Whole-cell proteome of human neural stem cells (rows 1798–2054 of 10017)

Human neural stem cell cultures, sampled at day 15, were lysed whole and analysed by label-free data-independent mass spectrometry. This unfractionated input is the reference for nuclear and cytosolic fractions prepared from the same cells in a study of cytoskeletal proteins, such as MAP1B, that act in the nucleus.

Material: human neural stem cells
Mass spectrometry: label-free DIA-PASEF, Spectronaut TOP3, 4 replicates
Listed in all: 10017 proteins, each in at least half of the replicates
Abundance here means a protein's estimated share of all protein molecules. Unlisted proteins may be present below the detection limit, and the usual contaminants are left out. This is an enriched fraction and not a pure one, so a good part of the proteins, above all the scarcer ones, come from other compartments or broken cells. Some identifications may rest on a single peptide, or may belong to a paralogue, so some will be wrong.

rank	gene_name	accession	description	share (%)
1798	TOR1AIP1	Q5JTV8	Torsin-1A-interacting protein 1	0.012
1799	CDK5RAP3	Q96JB5	CDK5 regulatory subunit-associated protein 3	0.011
1800	SKIC8	Q9GZS3	Superkiller complex protein 8	0.011
1801	MPST	P25325	3-mercaptopyruvate sulfurtransferase	0.011
1802	XPO5	Q9HAV4	Exportin-5	0.011
1803	PPP4C	P60510	Serine/threonine-protein phosphatase 4 catalytic subunit	0.011
1804	MYL6	P60660	Myosin light polypeptide 6	0.011
1805	SNRPC	P09234	U1 small nuclear ribonucleoprotein C	0.011
1806	CBR1	P16152	Carbonyl reductase [NADPH] 1	0.011
1807	SRP72	O76094	Signal recognition particle subunit SRP72	0.011
1808	ECI2	O75521	Enoyl-CoA delta isomerase 2	0.011
1809	ATP5MK	Q96IX5	ATP synthase F(0) complex subunit k, mitochondrial	0.011
1810	DNAJC11	Q9NVH1	DnaJ homolog subfamily C member 11	0.011
1811	DDX56	Q9NY93	Probable ATP-dependent RNA helicase DDX56	0.011
1812	PPP2R5D	Q14738	Serine/threonine-protein phosphatase 2A 56 kDa regulatory subunit delta isoform	0.011
1813	COPG1	Q9Y678	Coatomer subunit gamma-1	0.011
1814	SCAMP1	O15126	Secretory carrier-associated membrane protein 1	0.011
1815	TMEM132A	Q24JP5	Transmembrane protein 132A	0.011
1816	PYGL	P06737	Glycogen phosphorylase, liver form	0.011
1817	CUL4B	Q13620	Cullin-4B	0.011
1818	RHEB	Q15382	GTP-binding protein Rheb	0.011
1819	BYSL	Q13895	Bystin	0.011
1820	SON	P18583	Protein SON	0.011
1821	SUPT5H	O00267	Transcription elongation factor SPT5	0.011
1822	ARL8B	Q9NVJ2	ADP-ribosylation factor-like protein 8B	0.011
1823	NUBP1	P53384	Cytosolic Fe-S cluster assembly factor NUBP1	0.011
1824	RBM5	P52756	RNA-binding protein 5	0.011
1825	FTSJ3	Q8IY81	pre-rRNA 2'-O-ribose RNA methyltransferase FTSJ3	0.011
1826	TOMM6	Q96B49	Mitochondrial import receptor subunit TOM6 homolog	0.011
1827	ATG4B	Q9Y4P1	Cysteine protease ATG4B	0.011
1828	MRPL21	Q7Z2W9	Large ribosomal subunit protein bL21m	0.011
1829	TBC1D15	Q8TC07	TBC1 domain family member 15	0.011
1830	CMTR1	Q8N1G2	Cap-specific mRNA (nucleoside-2'-O-)-methyltransferase 1	0.011
1831	POGLUT1	Q8NBL1	Protein O-glucosyltransferase 1	0.011
1832	ARMC10	Q8N2F6	Armadillo repeat-containing protein 10	0.011
1833	PPP4R2	Q9NY27	Serine/threonine-protein phosphatase 4 regulatory subunit 2	0.011
1834	TMEM126A	Q9H061	Transmembrane protein 126A	0.011
1835	PTPRZ1	P23471	Receptor-type tyrosine-protein phosphatase zeta	0.011
1836	KYAT3	Q6YP21	Kynurenine--oxoglutarate transaminase 3	0.011
1837	PDCD10	Q9BUL8	Programmed cell death protein 10	0.011
1838	ZNF20	P17024	Zinc finger protein 20	0.011
1839	HK2	P52789	Hexokinase-2	0.011
1840	WDR48	Q8TAF3	WD repeat-containing protein 48	0.011
1841	TRIM33	Q9UPN9	E3 ubiquitin-protein ligase TRIM33	0.011
1842	AS3MT	Q9HBK9	Arsenite methyltransferase	0.011
1843	AFG3L2	Q9Y4W6	Mitochondrial inner membrane m-AAA protease component AFG3L2	0.011
1844	LSM12	Q3MHD2	Protein LSM12	0.011
1845	SOD1	P00441	Superoxide dismutase [Cu-Zn]	0.011
1846	CDKAL1	Q5VV42	Threonylcarbamoyladenosine tRNA methylthiotransferase	0.011
1847	GLYR1	Q49A26	Cytokine-like nuclear factor N-PAC	0.011
1848	SCP2	P22307	Sterol carrier protein 2	0.011
1849	FIS1	Q9Y3D6	Mitochondrial fission 1 protein	0.011
1850	GFUS	Q13630	GDP-L-fucose synthase	0.011
1851	SPAG7	O75391	Sperm-associated antigen 7	0.011
1852	RMDN1	Q96DB5	Regulator of microtubule dynamics protein 1	0.011
1853	FNDC3A	Q9Y2H6	Fibronectin type-III domain-containing protein 3A	0.011
1854	SORD	Q00796	Sorbitol dehydrogenase	0.011
1855	NOC2L	Q9Y3T9	Nucleolar complex protein 2 homolog	0.011
1856	DSG2	Q14126	Desmoglein-2	0.011
1857	GNA13	Q14344	Guanine nucleotide-binding protein subunit alpha-13	0.011
1858	DNAJC10	Q8IXB1	DnaJ homolog subfamily C member 10	0.011
1859	GALC	P54803	Galactocerebrosidase	0.011
1860	CHORDC1	Q9UHD1	Cysteine and histidine-rich domain-containing protein 1	0.011
1861	RPP30	P78346	Ribonuclease P protein subunit p30	0.011
1862	BRD4	O60885	Bromodomain-containing protein 4	0.011
1863	SYMPK	Q92797	Symplekin	0.011
1864	SDC2	P34741	Syndecan-2	0.011
1865	RPS27L	Q71UM5	Ribosomal protein eS27-like	0.011
1866	ARMCX3	Q9UH62	Armadillo repeat-containing X-linked protein 3	0.011
1867	XXYLT1	Q8NBI6	Xyloside xylosyltransferase 1	0.011
1868	NDUFS7	O75251	NADH dehydrogenase [ubiquinone] iron-sulfur protein 7, mitochondrial	0.011
1869	UTP20	O75691	Small subunit processome component 20 homolog	0.011
1870	CASP3	P42574	Caspase-3	0.011
1871	WDFY1	Q8IWB7	WD repeat and FYVE domain-containing protein 1	0.011
1872	INA	Q16352	Alpha-internexin	0.011
1873	CA2	P00918	Carbonic anhydrase 2	0.011
1874	GALM	Q96C23	Galactose mutarotase	0.011
1875	RXRB	P28702	Retinoic acid receptor RXR-beta	0.011
1876	NCAPH	Q15003	Condensin complex subunit 2	0.011
1877	PIGS	Q96S52	GPI-anchor transamidase component PIGS	0.011
1878	ANK3	Q12955	Ankyrin-3	0.011
1879	SCAF4	O95104	SR-related and CTD-associated factor 4	0.011
1880	TIAL1	Q01085	Nucleolysin TIAR	0.011
1881	INTS1	Q8N201	Integrator complex subunit 1	0.011
1882	DNAAF5	Q86Y56	Dynein axonemal assembly factor 5	0.011
1883	TLN2	Q9Y4G6	Talin-2	0.011
1884	SACM1L	Q9NTJ5	Phosphatidylinositol-3-phosphatase SAC1	0.011
1885	ISOC1	Q96CN7	Isochorismatase domain-containing protein 1	0.011
1886	CAPN2	P17655	Calpain-2 catalytic subunit	0.011
1887	SRPK2	P78362	SRSF protein kinase 2	0.011
1888	UBQLN4	Q9NRR5	Ubiquilin-4	0.011
1889	OPA1	O60313	Dynamin-like GTPase OPA1, mitochondrial	0.011
1890	OGT	O15294	UDP-N-acetylglucosamine--peptide N-acetylglucosaminyltransferase 110 kDa subunit	0.011
1891	EXOSC1	Q9Y3B2	Exosome complex component CSL4	0.011
1892	NDRG3	Q9UGV2	Protein NDRG3	0.011
1893	BRIX1	Q8TDN6	Ribosome biogenesis protein BRX1 homolog	0.011
1894	HNRNPH2	P55795	Heterogeneous nuclear ribonucleoprotein H2	0.011
1895	COL18A1	P39060	Collagen alpha-1(XVIII) chain	0.011
1896	RAB11FIP1	Q6WKZ4	Rab11 family-interacting protein 1	0.011
1897	ZMYM2	Q9UBW7	Zinc finger MYM-type protein 2	0.011
1898	SLCO3A1	Q9UIG8	Solute carrier organic anion transporter family member 3A1	0.011
1899	ARL2	P36404	ADP-ribosylation factor-like protein 2	0.011
1900	ZFYVE26	Q68DK2	Zinc finger FYVE domain-containing protein 26	0.011
1901	NFRKB	Q6P4R8	Nuclear factor related to kappa-B-binding protein	0.011
1902	VAT1L	Q9HCJ6	Synaptic vesicle membrane protein VAT-1 homolog-like	0.011
1903	TRIP13	Q15645	Pachytene checkpoint protein 2 homolog	0.011
1904	PDXP	Q96GD0	Chronophin	0.011
1905	VMA21	Q3ZAQ7	Vacuolar ATPase assembly integral membrane protein VMA21	0.011
1906	GTPBP4	Q9BZE4	GTP-binding protein 4	0.011
1907	QDPR	P09417	Dihydropteridine reductase	0.011
1908	GTF3C2	Q8WUA4	General transcription factor 3C polypeptide 2	0.011
1909	PUS7	Q96PZ0	Pseudouridylate synthase 7 homolog	0.011
1910	FZD7	O75084	Frizzled-7	0.011
1911	GFM1	Q96RP9	Elongation factor G, mitochondrial	0.011
1912	MSMO1	Q15800	Methylsterol monooxygenase 1	0.011
1913	SEC24B	O95487	Protein transport protein Sec24B	0.011
1914	TRRAP	Q9Y4A5	Transformation/transcription domain-associated protein	0.011
1915	YLPM1	P49750	YLP motif-containing protein 1	0.011
1916	PRCP	P42785	Lysosomal Pro-X carboxypeptidase	0.011
1917	BCKDHB	P21953	2-oxoisovalerate dehydrogenase subunit beta, mitochondrial	0.011
1918	DCTN1	Q14203	Dynactin subunit 1	0.011
1919	IGSF8	Q969P0	Immunoglobulin superfamily member 8	0.011
1920	PON2	Q15165	Serum paraoxonase/arylesterase 2	0.011
1921	DHX36	Q9H2U1	ATP-dependent DNA/RNA helicase DHX36	0.011
1922	FAHD1	Q6P587	Oxaloacetate tautomerase FAHD1, mitochondrial	0.011
1923	AIF1L	Q9BQI0	Allograft inflammatory factor 1-like	0.011
1924	THY1	P04216	Thy-1 membrane glycoprotein	0.011
1925	EHMT1	Q9H9B1	Histone-lysine N-methyltransferase EHMT1	0.011
1926	GABPA	Q06546	GA-binding protein alpha chain	0.011
1927	PAX6	P26367	Paired box protein Pax-6	0.011
1928	ABL2	P42684	Tyrosine-protein kinase ABL2	0.011
1929	PMM2	O15305	Phosphomannomutase 2	0.011
1930	ACBD3	Q9H3P7	Golgi resident protein GCP60	0.011
1931	EIF2B4	Q9UI10	Translation initiation factor eIF2B subunit delta	0.011
1932	BAG6	P46379	Large proline-rich protein BAG6	0.011
1933	ATP6V1G1	O75348	V-type proton ATPase subunit G 1	0.011
1934	MAP7D1	Q3KQU3	MAP7 domain-containing protein 1	0.011
1935	EHD1	Q9H4M9	EH domain-containing protein 1	0.011
1936	ARL6IP4	Q66PJ3	ADP-ribosylation factor-like protein 6-interacting protein 4	0.011
1937	ASMTL	O95671	Probable bifunctional dTTP/UTP pyrophosphatase/methyltransferase protein	0.011
1938	ZC3HC1	Q86WB0	Zinc finger C3HC-type protein 1	0.011
1939	MACROD1	Q9BQ69	ADP-ribose glycohydrolase MACROD1	0.011
1940	CORO1B	Q9BR76	Coronin-1B	0.011
1941	GLMN	Q92990	Glomulin	0.011
1942	PLCG1	P19174	1-phosphatidylinositol 4,5-bisphosphate phosphodiesterase gamma-1	0.011
1943	TWF1	Q12792	Twinfilin-1	0.011
1944	HIGD2A	Q9BW72	HIG1 domain family member 2A, mitochondrial	0.011
1945	NT5C2	P49902	Cytosolic purine 5'-nucleotidase	0.011
1946	GRPEL1	Q9HAV7	GrpE protein homolog 1, mitochondrial	0.011
1947	DFFA	O00273	DNA fragmentation factor subunit alpha	0.011
1948	TJP2	Q9UDY2	Tight junction protein 2	0.011
1949	DENND5A	Q6IQ26	DENN domain-containing protein 5A	0.011
1950	LSM5	Q9Y4Y9	U6 snRNA-associated Sm-like protein LSm5	0.011
1951	ARHGAP35	Q9NRY4	Rho GTPase-activating protein 35	0.011
1952	PRKAR2A	P13861	cAMP-dependent protein kinase type II-alpha regulatory subunit	0.011
1953	MRC2	Q9UBG0	C-type mannose receptor 2	0.011
1954	PIAS4	Q8N2W9	E3 SUMO-protein ligase PIAS4	0.011
1955	MRPL9	Q9BYD2	Large ribosomal subunit protein bL9m	0.011
1956	CNOT10	Q9H9A5	CCR4-NOT transcription complex subunit 10	0.01
1957	ZMYM4	Q5VZL5	Zinc finger MYM-type protein 4	0.01
1958	DKC1	O60832	H/ACA ribonucleoprotein complex subunit DKC1	0.01
1959	PLEKHA5	Q9HAU0	Pleckstrin homology domain-containing family A member 5	0.01
1960	CUL2	Q13617	Cullin-2	0.01
1961	ENOPH1	Q9UHY7	Enolase-phosphatase E1	0.01
1962	MRPL17	Q9NRX2	Large ribosomal subunit protein bL17m	0.01
1963	UROD	P06132	Uroporphyrinogen decarboxylase	0.01
1964	RER1	O15258	Protein RER1	0.01
1965	CEMIP2	Q9UHN6	Cell surface hyaluronidase CEMIP2	0.01
1966	KIF11	P52732	Kinesin-like protein KIF11	0.01
1967	KIF5C	O60282	Kinesin heavy chain isoform 5C	0.01
1968	CCDC6	Q16204	Coiled-coil domain-containing protein 6	0.01
1969	ARSB	P15848	Arylsulfatase B	0.01
1970	PALS1	Q8N3R9	Protein PALS1	0.01
1971	ABCA2	Q9BZC7	ATP-binding cassette sub-family A member 2	0.01
1972	UCHL5	Q9Y5K5	Ubiquitin carboxyl-terminal hydrolase isozyme L5	0.01
1973	SMN1	Q16637	Survival motor neuron protein	0.01
1974	RRS1	Q15050	Ribosome biogenesis regulatory protein homolog	0.01
1975	EPHA2	P29317	Ephrin type-A receptor 2	0.01
1976	SHMT1	P34896	Serine hydroxymethyltransferase, cytosolic	0.01
1977	ZCCHC3	Q9NUD5	Zinc finger CCHC domain-containing protein 3	0.01
1978	MBOAT7	Q96N66	Membrane-bound acylglycerophosphatidylinositol O-acyltransferase MBOAT7	0.01
1979	PRP4K	Q13523	Serine/threonine-protein kinase PRP4 homolog	0.01
1980	NUP153	P49790	Nuclear pore complex protein Nup153	0.01
1981	PCLO	Q9Y6V0	Protein piccolo	0.01
1982	MPDZ	O75970	Multiple PDZ domain protein	0.01
1983	NDUFA3	O95167	NADH dehydrogenase [ubiquinone] 1 alpha subcomplex subunit 3	0.01
1984	CNOT9	Q92600	CCR4-NOT transcription complex subunit 9	0.01
1985	NUP58	Q9BVL2	Nucleoporin p58/p45	0.01
1986	CUL1	Q13616	Cullin-1	0.01
1987	SUCLG2	Q96I99	Succinate--CoA ligase [GDP-forming] subunit beta, mitochondrial	0.01
1988	THOC2	Q8NI27	THO complex subunit 2	0.01
1989	UFM1	P61960	Ubiquitin-fold modifier 1	0.01
1990	HEBP1	Q9NRV9	Heme-binding protein 1	0.01
1991	HIP1	O00291	Huntingtin-interacting protein 1	0.01
1992	NDUFA8	P51970	NADH dehydrogenase [ubiquinone] 1 alpha subcomplex subunit 8	0.01
1993	PPIG	Q13427	Peptidyl-prolyl cis-trans isomerase G	0.01
1994	PANK4	Q9NVE7	4'-phosphopantetheine phosphatase	0.01
1995	POLD1	P28340	DNA polymerase delta catalytic subunit	0.01
1996	SAP30BP	Q9UHR5	SAP30-binding protein	0.01
1997	LDAH	Q9H6V9	Lipid droplet-associated hydrolase	0.01
1998	TMEM205	Q6UW68	Transmembrane protein 205	0.01
1999	ELOVL5	Q9NYP7	Very long chain fatty acid elongase 5	0.01
2000	ANXA11	P50995	Annexin A11	0.01
2001	SPC25	Q9HBM1	Kinetochore protein Spc25	0.01
2002	PBRM1	Q86U86	Protein polybromo-1	0.01
2003	EFL1	Q7Z2Z2	Elongation factor-like GTPase 1	0.01
2004	CDKN2AIP	Q9NXV6	CDKN2A-interacting protein	0.01
2005	ADD2	P35612	Beta-adducin	0.01
2006	BFSP1	Q12934	Filensin	0.01
2007	LAMA4	Q16363	Laminin subunit alpha-4	0.01
2008	SUPT16H	Q9Y5B9	FACT complex subunit SPT16	0.01
2009	DLK1	P80370	Protein delta homolog 1	0.01
2010	PPP1R8	Q12972	Nuclear inhibitor of protein phosphatase 1	0.01
2011	CFDP1	Q9UEE9	Craniofacial development protein 1	0.01
2012	NDUFA6	P56556	NADH dehydrogenase [ubiquinone] 1 alpha subcomplex subunit 6	0.01
2013	RECQL	P46063	ATP-dependent DNA helicase Q1	0.01
2014	LSM14B	Q9BX40	Protein LSM14 homolog B	0.01
2015	POLR2H	P52434	DNA-directed RNA polymerases I, II, and III subunit RPABC3	0.01
2016	MTCH1	Q9NZJ7	Mitochondrial carrier homolog 1	0.01
2017	RNF40	O75150	E3 ubiquitin-protein ligase BRE1B	0.01
2018	SYPL1	Q16563	Synaptophysin-like protein 1	0.01
2019	ELAVL3	Q14576	ELAV-like protein 3	0.01
2020	NRM	Q8IXM6	Nurim	0.01
2021	EPG5	Q9HCE0	Ectopic P granules protein 5 homolog	0.01
2022	DNAJC2	Q99543	DnaJ homolog subfamily C member 2	0.01
2023	F11R	Q9Y624	Junctional adhesion molecule A	0.01
2024	TMA16	Q96EY4	Translation machinery-associated protein 16	0.01
2025	SSBP3	Q9BWW4	Single-stranded DNA-binding protein 3	0.01
2026	PDHX	O00330	Pyruvate dehydrogenase protein X component, mitochondrial	0.01
2027	DCAKD	Q8WVC6	Dephospho-CoA kinase domain-containing protein	0.01
2028	VPS4A	Q9UN37	Vacuolar protein sorting-associated protein 4A	0.01
2029	CNPY3	Q9BT09	Protein canopy homolog 3	0.01
2030	KIF22	Q14807	Kinesin-like protein KIF22	0.01
2031	KIFC1	Q9BW19	Kinesin-like protein KIFC1	0.01
2032	COLGALT2	Q8IYK4	Procollagen galactosyltransferase 2	0.01
2033	PRRC1	Q96M27	Protein PRRC1	0.01
2034	CRBN	Q96SW2	Protein cereblon	0.01
2035	PPT1	P50897	Palmitoyl-protein thioesterase 1	0.01
2036	TERF2IP	Q9NYB0	Telomeric repeat-binding factor 2-interacting protein 1	0.01
2037	NRAS	P01111	GTPase NRas	0.01
2038	CDS2	O95674	Phosphatidate cytidylyltransferase 2	0.01
2039	AP3S1	Q92572	AP-3 complex subunit sigma-1	0.01
2040	POLR2G	P62487	DNA-directed RNA polymerase II subunit RPB7	0.01
2041	COX7C	P15954	Cytochrome c oxidase subunit 7C, mitochondrial	0.01
2042	UBE2T	Q9NPD8	Ubiquitin-conjugating enzyme E2 T	0.01
2043	GMPPB	Q9Y5P6	Mannose-1-phosphate guanylyltransferase catalytic subunit beta	0.01
2044	SRPK1	Q96SB4	SRSF protein kinase 1	0.01
2045	GATAD2A	Q86YP4	Transcriptional repressor p66-alpha	0.01
2046	GSTA4	O15217	Glutathione S-transferase A4	0.01
2047	MORC2	Q9Y6X9	ATPase MORC2	0.01
2048	MTERF3	Q96E29	Transcription termination factor 3, mitochondrial	0.01
2049	TSG101	Q99816	Tumor susceptibility gene 101 protein	0.01
2050	EIF2B3	Q9NR50	Translation initiation factor eIF2B subunit gamma	0.01
2051	EPS15L1	Q9UBC2	Epidermal growth factor receptor substrate 15-like 1	0.01
2052	COL2A1	P02458	Collagen alpha-1(II) chain	0.01
2053	ARHGEF7	Q14155	Rho guanine nucleotide exchange factor 7	0.0099
2054	GNG12	Q9UBI6	Guanine nucleotide-binding protein G(I)/G(S)/G(O) subunit gamma-12	0.0099